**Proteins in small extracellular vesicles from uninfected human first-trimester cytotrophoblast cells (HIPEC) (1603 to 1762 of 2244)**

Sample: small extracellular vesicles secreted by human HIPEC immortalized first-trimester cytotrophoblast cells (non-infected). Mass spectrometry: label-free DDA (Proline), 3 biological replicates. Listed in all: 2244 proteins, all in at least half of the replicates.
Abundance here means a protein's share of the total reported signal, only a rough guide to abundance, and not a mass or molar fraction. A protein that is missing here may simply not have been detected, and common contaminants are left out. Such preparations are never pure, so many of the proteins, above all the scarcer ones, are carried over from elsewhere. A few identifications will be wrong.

1603. MTREX Exosome RNA helicase MTR4 — 34 ppm, annotated in: nucleus and nucleoplasm
1604. PRKACG cAMP-dependent protein kinase catalytic subunit gamma — 34 ppm
1605. HP1BP3 Heterochromatin protein 1-binding protein 3 — 34 ppm, annotated in: nucleus and chromosome
1606. ZDHHC5 Palmitoyltransferase ZDHHC5 — 34 ppm, annotated in: cell membrane and synapse
1607. SF3B4 Splicing factor 3B subunit 4 — 33 ppm, annotated in: nucleus
1608. PHLDB1 Pleckstrin homology-like domain family B member 1 — 33 ppm
1609. RPS6KA3 Ribosomal protein S6 kinase alpha-3 — 33 ppm, annotated in: nucleus and cytoplasm
1610. PPP1R12A Protein phosphatase 1 regulatory subunit 12A — 33 ppm, annotated in: cytoplasm and cytoskeleton
1611. AKAP12 A-kinase anchor protein 12 — 33 ppm, annotated in: cytoplasm and cell cortex
1612. SLC25A13 Calcium-binding mitochondrial carrier protein Aralar2 — 33 ppm
1613. ARHGEF2 Rho guanine nucleotide exchange factor 2 — 33 ppm, annotated in: cytoplasm and cytoskeleton
1614. HSPA14 Heat shock 70 kDa protein 14 — 33 ppm, annotated in: cytoplasm and cytosol
1615. LZIC Protein LZIC — 33 ppm
1616. NT5C3B 7-methylguanosine phosphate-specific 5'-nucleotidase — 33 ppm, annotated in: cytoplasm
1617. PITPNA Phosphatidylinositol transfer protein alpha isoform — 33 ppm, annotated in: cytoplasm and nucleus
1618. GNS N-acetylglucosamine-6-sulfatase — 33 ppm, annotated in: lysosome
1619. HSPBP1 Hsp70-binding protein 1 — 33 ppm
1620. GNPNAT1 Glucosamine 6-phosphate N-acetyltransferase — 32 ppm, annotated in: Golgi and endosome membrane
1621. FKBP11 Peptidyl-prolyl cis-trans isomerase FKBP11 — 32 ppm, annotated in: membrane
1622. RELL1 RELT-like protein 1 — 32 ppm, annotated in: cell membrane
1623. EIF3J Eukaryotic translation initiation factor 3 subunit J — 32 ppm, annotated in: cytoplasm
1624. UQCRC2 Cytochrome b-c1 complex subunit 2, mitochondrial — 32 ppm, annotated in: mitochondrion
1625. MAPK3 Mitogen-activated protein kinase 3 — 32 ppm, annotated in: cytoplasm and nucleus
1626. COPS8 COP9 signalosome complex subunit 8 — 32 ppm, annotated in: cytoplasm and nucleus
1627. NLN Neurolysin, mitochondrial — 32 ppm, annotated in: mitochondrion and cytoplasm
1628. CTDSP2 Carboxy-terminal domain RNA polymerase II polypeptide A small phosphatase 2 — 32 ppm, annotated in: nucleus
1629. NMT1 Glycylpeptide N-tetradecanoyltransferase 1 — 32 ppm, annotated in: cytoplasm and cytosol
1630. PHLDA3 Pleckstrin homology-like domain family A member 3 — 32 ppm, annotated in: cytoplasm and membrane
1631. LMOD1 Leiomodin-1 — 32 ppm, annotated in: cytoplasm and myofibril
1632. XPOT Exportin-T — 32 ppm, annotated in: nucleus and cytoplasm
1633. SMAD2 Mothers against decapentaplegic homolog 2 — 32 ppm, annotated in: cytoplasm and nucleus
1634. OPA1 Dynamin-like GTPase OPA1, mitochondrial — 31 ppm, annotated in: mitochondrion
1635. ALDH4A1 Delta-1-pyrroline-5-carboxylate dehydrogenase, mitochondrial — 31 ppm, annotated in: mitochondrion
1636. SESTD1 SEC14 domain and spectrin repeat-containing protein 1 — 31 ppm
1637. FUS RNA-binding protein FUS — 31 ppm, annotated in: nucleus
1638. NUDCD2 NudC domain-containing protein 2 — 31 ppm, annotated in: chromosome and centromere
1639. SF3A2 Splicing factor 3A subunit 2 — 31 ppm, annotated in: nucleus
1640. BOLA2 BolA-like protein 2 — 31 ppm, annotated in: cytoplasm and nucleus
1641. CARMIL1 F-actin-uncapping protein LRRC16A — 31 ppm, annotated in: cytoplasm and cytoskeleton
1642. DPYSL3 Dihydropyrimidinase-related protein 3 — 31 ppm, annotated in: cytoplasm and cell projection
1643. MINK1 Misshapen-like kinase 1 — 31 ppm, annotated in: cytoplasm and postsynaptic density
1644. EPN3 Epsin-3 — 31 ppm, annotated in: cytoplasm and perinuclear region
1645. KIF3A Kinesin-like protein KIF3A — 31 ppm, annotated in: cytoplasm and cytoskeleton
1646. HADHA Trifunctional enzyme subunit alpha, mitochondrial — 31 ppm, annotated in: mitochondrion
1647. ITGA1 Integrin alpha-1 — 31 ppm, annotated in: membrane
1648. DIP2C Disco-interacting protein 2 homolog C — 31 ppm
1649. SNRNP40 U5 small nuclear ribonucleoprotein 40 kDa protein — 31 ppm, annotated in: nucleus
1650. NOTCH2 Neurogenic locus notch homolog protein 2 — 31 ppm, annotated in: cell membrane and nucleus
1651. TM9SF4 Transmembrane 9 superfamily member 4 — 31 ppm, annotated in: membrane and Golgi
1652. LTA4H Leukotriene A-4 hydrolase — 31 ppm, annotated in: cytoplasm
1653. HADHB Trifunctional enzyme subunit beta, mitochondrial — 31 ppm, annotated in: mitochondrion and endoplasmic reticulum
1654. LAMP1 Lysosome-associated membrane glycoprotein 1 — 30 ppm, annotated in: lysosome and endosome membrane
1655. ACTG2 Actin, gamma-enteric smooth muscle — 30 ppm, annotated in: cytoplasm and cytoskeleton
1656. CYB5R1 NADH-cytochrome b5 reductase 1 — 30 ppm, annotated in: membrane
1657. CCM2 Cerebral cavernous malformations 2 protein — 30 ppm, annotated in: cytoplasm
1658. COX5A Cytochrome c oxidase subunit 5A, mitochondrial — 30 ppm, annotated in: mitochondrion
1659. NEK7 Serine/threonine-protein kinase Nek7 — 30 ppm, annotated in: nucleus and cytoplasm
1660. BANF1 Barrier-to-autointegration factor — 30 ppm, annotated in: nucleus and chromosome
1661. EIF4G3 Eukaryotic translation initiation factor 4 gamma 3 — 30 ppm
1662. HIP1 Huntingtin-interacting protein 1 — 30 ppm, annotated in: cytoplasm and nucleus
1663. VPS26B Vacuolar protein sorting-associated protein 26B — 30 ppm, annotated in: cytoplasm and membrane
1664. DYNLT1 Dynein light chain Tctex-type 1 — 30 ppm, annotated in: Golgi and cytoplasm
1665. GORASP2 Golgi reassembly-stacking protein 2 — 30 ppm, annotated in: Golgi and endoplasmic reticulum
1666. SLMAP Sarcolemmal membrane-associated protein — 30 ppm, annotated in: cell membrane and sarcolemma
1667. STAT1 Signal transducer and activator of transcription 1-alpha/beta — 30 ppm, annotated in: cytoplasm and nucleus
1668. NEXN Nexilin — 30 ppm, annotated in: cytoplasm and cytoskeleton
1669. DNAJB2 DnaJ homolog subfamily B member 2 — 30 ppm, annotated in: cytoplasm and nucleus
1670. CDC16 Cell division cycle protein 16 homolog — 30 ppm, annotated in: cytoplasm and cytoskeleton
1671. CDC23 Cell division cycle protein 23 homolog — 30 ppm
1672. PCYT2 Ethanolamine-phosphate cytidylyltransferase — 30 ppm
1673. BAIAP2L1 BAR/IMD domain-containing adapter protein 2-like 1 — 30 ppm, annotated in: cytoplasm and cytoskeleton
1674. EEF1E1 Eukaryotic translation elongation factor 1 epsilon-1 — 29 ppm, annotated in: cytoplasm and cytosol
1675. KCNAB2 Voltage-gated potassium channel subunit beta-2 — 29 ppm, annotated in: cytoplasm and membrane
1676. ME2 NAD-dependent malic enzyme, mitochondrial — 29 ppm, annotated in: mitochondrion
1677. NASP Nuclear autoantigenic sperm protein — 29 ppm, annotated in: cytoplasm and nucleus
1678. PAIP2 Polyadenylate-binding protein-interacting protein 2 — 29 ppm, annotated in: cytoplasm
1679. NUDT5 ADP-sugar pyrophosphatase — 29 ppm, annotated in: nucleus
1680. NSDHL Sterol-4-alpha-carboxylate 3-dehydrogenase, decarboxylating — 29 ppm, annotated in: endoplasmic reticulum and lipid droplet
1681. GNL1 Guanine nucleotide-binding protein-like 1 — 29 ppm
1682. ERGIC3 Endoplasmic reticulum-Golgi intermediate compartment protein 3 — 29 ppm, annotated in: endoplasmic reticulum and Golgi
1683. RBMX RNA-binding motif protein, X chromosome — 29 ppm, annotated in: nucleus
1684. PPP5C Serine/threonine-protein phosphatase 5 — 29 ppm, annotated in: nucleus and cytoplasm
1685. ALDH3A2 Aldehyde dehydrogenase family 3 member A2 — 29 ppm, annotated in: microsome membrane and endoplasmic reticulum
1686. PRCP Lysosomal Pro-X carboxypeptidase — 29 ppm, annotated in: lysosome
1687. ATXN2 Ataxin-2 — 29 ppm, annotated in: cytoplasm
1688. COPE Coatomer subunit epsilon — 29 ppm, annotated in: cytoplasm and Golgi
1689. SCCPDH Saccharopine dehydrogenase-like oxidoreductase — 29 ppm
1690. TGFBR1 TGF-beta receptor type-1 — 28 ppm, annotated in: cell membrane and cell junction
1691. ARHGAP17 Rho GTPase-activating protein 17 — 28 ppm, annotated in: membrane and cytoplasm
1692. IPO11 Importin-11 — 28 ppm, annotated in: cytoplasm and nucleus
1693. TWF2 Twinfilin-2 — 28 ppm, annotated in: cytoplasm and cytoskeleton
1694. SNX27 Sorting nexin-27 — 28 ppm, annotated in: early endosome membrane and cytoplasm
1695. H3C1 Histone H3.1 — 28 ppm, annotated in: nucleus and chromosome
1696. RPL26L1 Ribosomal protein uL24-like — 28 ppm
1697. CPN1 Carboxypeptidase N catalytic chain — 28 ppm, annotated in: secreted and extracellular space
1698. RAI14 Ankycorbin — 28 ppm, annotated in: cytoplasm and cytoskeleton
1699. KRT18 Keratin, type I cytoskeletal 18 — 28 ppm, annotated in: nucleus and cytoplasm
1700. GPX4 Phospholipid hydroperoxide glutathione peroxidase GPX4 — 28 ppm, annotated in: mitochondrion and cytoplasm
1701. MAP4K5 Mitogen-activated protein kinase kinase kinase kinase 5 — 28 ppm, annotated in: cytoplasm
1702. RPS27L Ribosomal protein eS27-like — 28 ppm
1703. TENM3 Teneurin-3 — 28 ppm, annotated in: cell membrane and cell projection
1704. SEC62 Translocation protein SEC62 — 28 ppm, annotated in: endoplasmic reticulum
1705. HDAC1 Histone deacetylase 1 — 28 ppm, annotated in: nucleus
1706. RPA1 Replication protein A 70 kDa DNA-binding subunit — 28 ppm, annotated in: nucleus and pml body
1707. POLD1 DNA polymerase delta catalytic subunit — 28 ppm, annotated in: nucleus
1708. MAPRE2 Microtubule-associated protein RP/EB family member 2 — 27 ppm, annotated in: cytoplasm and cytoskeleton
1709. DNPEP Aspartyl aminopeptidase — 27 ppm, annotated in: cytoplasm
1710. CDIPT CDP-diacylglycerol--inositol 3-phosphatidyltransferase — 27 ppm, annotated in: endoplasmic reticulum and cell membrane
1711. FAF1 FAS-associated factor 1 — 27 ppm, annotated in: nucleus
1712. ARL15 ADP-ribosylation factor-like protein 15 — 27 ppm
1713. PLXNA2 Plexin-A2 — 27 ppm, annotated in: cell membrane
1714. PTBP3 Polypyrimidine tract-binding protein 3 — 27 ppm
1715. TMOD3 Tropomodulin-3 — 27 ppm, annotated in: cytoplasm and cytoskeleton
1716. ALYREF THO complex subunit 4 — 27 ppm, annotated in: nucleus and cytoplasm
1717. GSPT2 Eukaryotic peptide chain release factor GTP-binding subunit ERF3B — 27 ppm, annotated in: cytoplasm
1718. LARP4B La-related protein 4B — 27 ppm, annotated in: cytoplasm and cytosol
1719. EMG1 Ribosomal RNA small subunit methyltransferase NEP1 — 27 ppm, annotated in: nucleus and nucleolus
1720. AHCYL2 Adenosylhomocysteinase 3 — 27 ppm, annotated in: cytoplasm and microsome
1721. PPP2R5D Serine/threonine-protein phosphatase 2A 56 kDa regulatory subunit delta isoform — 27 ppm, annotated in: cytoplasm and nucleus
1722. DCTN4 Dynactin subunit 4 — 26 ppm, annotated in: cytoplasm and cytoskeleton
1723. RTCA RNA 3'-terminal phosphate cyclase — 26 ppm, annotated in: nucleus and nucleoplasm
1724. TECR Very-long-chain enoyl-CoA reductase — 26 ppm, annotated in: endoplasmic reticulum
1725. GPD1L Glycerol-3-phosphate dehydrogenase 1-like protein — 26 ppm, annotated in: cytoplasm
1726. HARS2 Histidine--tRNA ligase, mitochondrial — 26 ppm, annotated in: mitochondrion
1727. PRKAA1 5'-AMP-activated protein kinase catalytic subunit alpha-1 — 26 ppm, annotated in: cytoplasm and nucleus
1728. ACSF2 Medium-chain acyl-CoA ligase ACSF2, mitochondrial — 26 ppm, annotated in: mitochondrion
1729. VPS18 Vacuolar protein sorting-associated protein 18 homolog — 26 ppm, annotated in: late endosome membrane and lysosome
1730. HLA-G HLA class I histocompatibility antigen, alpha chain G — 26 ppm, annotated in: cell membrane and endoplasmic reticulum
1731. ABR Active breakpoint cluster region-related protein — 26 ppm, annotated in: cell projection and dendritic spine
1732. SHCBP1 SHC SH2 domain-binding protein 1 — 26 ppm, annotated in: midbody and cytoplasm
1733. CNOT9 CCR4-NOT transcription complex subunit 9 — 26 ppm, annotated in: nucleus and cytoplasm
1734. PCDHGA5 Protocadherin gamma-A5 — 26 ppm, annotated in: cell membrane
1735. PDAP1 28 kDa heat- and acid-stable phosphoprotein — 26 ppm
1736. AMPD2 AMP deaminase 2 — 26 ppm
1737. KIF16B Kinesin-like protein KIF16B — 26 ppm, annotated in: cytoplasm and cytoskeleton
1738. KPNA1 Importin subunit alpha-5 — 26 ppm, annotated in: cytoplasm and nucleus
1739. RNMT mRNA cap guanine-N(7) methyltransferase — 26 ppm, annotated in: nucleus
1740. GPC1 Glypican-1 — 26 ppm, annotated in: cell membrane and endosome
1741. NUCB2 Nucleobindin-2 — 25 ppm, annotated in: Golgi and membrane
1742. P4HA2 Prolyl 4-hydroxylase subunit alpha-2 — 25 ppm, annotated in: endoplasmic reticulum
1743. PDCD5 Programmed cell death protein 5 — 25 ppm
1744. HLA-C HLA class I histocompatibility antigen, C alpha chain — 25 ppm, annotated in: cell membrane and endoplasmic reticulum
1745. DYNLL2 Dynein light chain 2, cytoplasmic — 25 ppm, annotated in: cytoplasm and cytoskeleton
1746. GABARAP Gamma-aminobutyric acid receptor-associated protein — 25 ppm, annotated in: cytoplasmic vesicle and autophagosome membrane
1747. RFC3 Replication factor C subunit 3 — 25 ppm, annotated in: nucleus
1748. ARF1 ADP-ribosylation factor 1 — 25 ppm, annotated in: Golgi and synapse
1749. CAMK2G Calcium/calmodulin-dependent protein kinase type II subunit gamma — 25 ppm, annotated in: sarcoplasmic reticulum membrane
1750. PARP1 Poly [ADP-ribose] polymerase 1 — 25 ppm, annotated in: chromosome and nucleus
1751. DCTN5 Dynactin subunit 5 — 25 ppm, annotated in: cytoplasm and cytoskeleton
1752. AMY1A Alpha-amylase 1 — 25 ppm
1753. S100A8 Protein S100-A8 — 25 ppm, annotated in: secreted and cytoplasm
1754. STRN3 Striatin-3 — 25 ppm, annotated in: cytoplasm and membrane
1755. NHERF2 Na(+)/H(+) exchange regulatory cofactor NHE-RF2 — 25 ppm, annotated in: endomembrane system and nucleus
1756. PIN4 Peptidyl-prolyl cis-trans isomerase NIMA-interacting 4 — 25 ppm, annotated in: nucleus and nucleolus
1757. UBQLN4 Ubiquilin-4 — 25 ppm, annotated in: nucleus and cytoplasm
1758. TTC7B Tetratricopeptide repeat protein 7B — 25 ppm, annotated in: cytoplasm and cytosol
1759. EIF2A Eukaryotic translation initiation factor 2A — 25 ppm
1760. WWP1 NEDD4-like E3 ubiquitin-protein ligase WWP1 — 25 ppm, annotated in: cytoplasm and cell membrane
1761. SRP54 Signal recognition particle subunit SRP54 — 25 ppm, annotated in: nucleus and cytoplasm
1762. COPZ1 Coatomer subunit zeta-1 — 24 ppm, annotated in: cytoplasm and Golgi